Chlorocebus sabaeus Proline rich coiled-coil 2B (PRRC2B)

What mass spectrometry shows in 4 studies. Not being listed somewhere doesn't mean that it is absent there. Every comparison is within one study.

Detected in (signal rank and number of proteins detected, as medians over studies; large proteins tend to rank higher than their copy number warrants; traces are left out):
  Vero E6 cells; no. 3200 of 5100 (2 studies, 2700 to 3800)
  Vero E6 cells (Chlorocebus sabaeus with Severe acute respiratory syndrome coronavirus 2); no. 3400 of 5300 (2 studies, 2600 to 4200)
  COS-7 cells; no. 4200 of 7900 (1 study)